## FA 28:7

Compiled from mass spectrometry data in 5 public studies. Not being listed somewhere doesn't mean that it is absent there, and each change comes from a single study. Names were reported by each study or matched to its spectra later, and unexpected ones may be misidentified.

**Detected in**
  blood plasma (Homo sapiens): 1 study
  epididymal adipose tissue (Mus musculus): 1 study
  lung (Mus musculus): 1 study
  lung (Mus musculus with Mycobacterium tuberculosis): 1 study
  liver (Mus musculus): 1 study

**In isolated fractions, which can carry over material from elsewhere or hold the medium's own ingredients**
  skeletal muscle, mitochondria (Mus musculus): 1 study